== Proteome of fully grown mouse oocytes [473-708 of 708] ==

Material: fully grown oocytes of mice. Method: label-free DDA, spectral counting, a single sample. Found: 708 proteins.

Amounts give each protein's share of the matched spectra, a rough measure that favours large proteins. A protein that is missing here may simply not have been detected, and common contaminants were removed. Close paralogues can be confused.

- Akr7a2	0.039%
- Lsm14b	0.039%
- Rps17	0.039%
- Dnaja1	0.039%
- Ptrhd1	0.039%
- Rps20	0.039%
- Gm20431	0.039%
- Mapk1	0.039%
- Hnrnpa1	0.039%
- Dnajc9	0.039%
- Vps29	0.039%
- Rpl34	0.039%
- Rpl24	0.039%
- Akap1	0.039%
- Septin9	0.039%
- Dctn2	0.039%
- Pdha1	0.039%
- Actn1	0.039%
- Sptan1	0.039%
- Ak4	0.039%
- Opa1	0.039%
- Shcbp1	0.039%
- Rgn	0.039%
- Ube2d3	0.039%
- Uggt1	0.039%
- Smc2	0.039%
- Epb41l2	0.039%
- Lsm4	0.039%
- Prdx3	0.039%
- Cars	0.039%
- Usp7	0.039%
- Itgb1	0.039%
- Eif2s1	0.039%
- Ctnnb1	0.039%
- Fbxw27	0.039%
- Pfdn5	0.039%
- Myl6	0.039%
- Septin2	0.039%
- Eef2k	0.039%
- Usp19	0.039%
- Echs1	0.039%
- Pcbp3	0.039%
- Usp14	0.039%
- Sh3kbp1	0.039%
- Myl12a	0.039%
- Kif2a	0.039%
- Q3UWH9 Peptidyl-prolyl cis-trans isomerase	0.039%
- Aifm1	0.039%
- Ahcyl2	0.039%
- Usp5	0.039%
- Xpo1	0.039%
- Eif3a	0.039%
- Atp2c1	0.039%
- Ppme1	0.039%
- Eif3i	0.039%
- ABR	0.039%
- Pcbp1	0.039%
- Aldh3a2	0.039%
- Ogt	0.039%
- Sbds	0.039%
- Eif2s2	0.039%
- Ldha	0.039%
- Copa	0.039%
- Mthfd1	0.039%
- Itga6	0.039%
- Ap2a1	0.039%
- Rpl10a	0.039%
- Cenpf	0.039%
- Ptbp2	0.039%
- Psma7	0.039%
- Rab3gap2	0.039%
- Pik3r4	0.039%
- Hook1	0.039%
- Prpf8	0.039%
- Synj1	0.039%
- Tufm	0.039%
- Kntc1	0.039%
- Eif3j2	0.039%
- Uso1	0.039%
- Ap2m1	0.029%
- Tmod3	0.029%
- Atp6v1e1	0.029%
- Mat2b	0.029%
- Hist2h3c1	0.029%
- Iars2	0.029%
- Qdpr	0.029%
- Rpl18	0.029%
- Rabggta	0.029%
- Arpc2	0.029%
- Xrcc6	0.029%
- Rack1	0.029%
- Tsc22d1	0.029%
- Stx17	0.029%
- Vps35	0.029%
- Ndc1	0.029%
- Prkcd	0.029%
- Nub1	0.029%
- Tarbp2	0.029%
- Uchl3	0.029%
- Tdrd1	0.029%
- Cpne3	0.029%
- Ski	0.029%
- Atg5	0.029%
- Atp1b3	0.029%
- Rpl12	0.029%
- Lamtor1	0.029%
- Coro1c	0.029%
- Fabp5	0.029%
- Prkcsh	0.029%
- Ppid	0.029%
- Faah	0.029%
- Pgm2l1	0.029%
- Sdf2l1	0.029%
- Lcmt1	0.029%
- Myo18a	0.029%
- Gnb1	0.029%
- Nceh1	0.029%
- Lamtor2	0.029%
- Lrpap1	0.029%
- Gfpt1	0.029%
- Dhfr	0.029%
- Abhd12	0.029%
- Gorasp2	0.029%
- Fip1l1	0.029%
- Cdc37	0.029%
- Nars1	0.029%
- Srsf1	0.029%
- Reep5	0.029%
- Spr	0.029%
- Adsl	0.029%
- Slc25a20	0.029%
- Cdc34b	0.029%
- Elmod2	0.029%
- Hibadh	0.029%
- Slc16a1	0.029%
- Glod4	0.029%
- Stub1	0.029%
- Pdcd5	0.029%
- Itgav	0.029%
- Ptpa	0.029%
- Pts	0.029%
- Ppp1r7	0.029%
- Diaph1	0.029%
- Eif3f	0.029%
- Jag1	0.029%
- Lman2	0.029%
- Itsn2	0.029%
- Manf	0.029%
- Mtdh	0.029%
- Rps25	0.029%
- Serpini1	0.029%
- Adk	0.029%
- Nrd1	0.029%
- Hsd3b1	0.029%
- Sdha	0.029%
- Wars1	0.029%
- Dop1b	0.029%
- Xpo7	0.029%
- Calb1	0.029%
- Cops7a	0.029%
- Fam177a1	0.029%
- Eif4enif1	0.029%
- Mthfd1l	0.029%
- Eftud2	0.029%
- Ipo9	0.029%
- Rmdn1	0.029%
- Map1b	0.029%
- Cab39l	0.029%
- Marf1	0.029%
- Vta1	0.029%
- Ubr4	0.029%
- Flii	0.029%
- Uqcrc1	0.029%
- Sptbn1	0.029%
- Atg16l1	0.029%
- Fahd2a	0.029%
- Trap1	0.029%
- Esd	0.029%
- Nfs1	0.029%
- Prkar2a	0.029%
- Tfrc	0.029%
- Psmc6	0.029%
- Caprin2	0.029%
- Ddi2	0.029%
- Hsdl2	0.029%
- Ube2d2a	0.029%
- Pik3r1	0.029%
- Alg13	0.029%
- Arhgap12	0.029%
- Arl8b	0.029%
- Inppl1	0.029%
- Elavl1	0.029%
- Qars	0.029%
- Rock2	0.029%
- Nln	0.029%
- Cttn	0.029%
- Mtmr7	0.029%
- Rps8	0.029%
- Tpi1	0.029%
- Eif2s3x	0.029%
- Prkar1a	0.029%
- Pgam5	0.029%
- Sod2	0.029%
- Naa16	0.029%
- Anxa5	0.029%
- Pex11b	0.029%
- Dtymk	0.029%
- Etf1	0.029%
- Synrg	0.029%
- Rplp0	0.029%
- Kpna2	0.029%
- Nap1l4	0.029%
- Sod1	0.029%
- Eef1g	0.029%
- Pa2g4	0.029%
- Taldo1	0.029%
- Atad1	0.029%
- Cul4a	0.029%
- Hars	0.029%
- Ankle2	0.029%
- Tpd52	0.029%
- Zw10	0.029%
- Pmpcb	0.029%
- Clta	0.029%
- Hsd17b4	0.029%
- Czib	0.029%
- Amacr	0.029%
- Scfd1	0.029%
- Ndufs7	0.029%
- Lamb1	0.029%
- Ehd4	0.029%
- Cobll1	0.029%
- Copb1	0.029%
- Ssbp1	0.029%
- Tbc1d10a	0.029%
- Psmc4	0.029%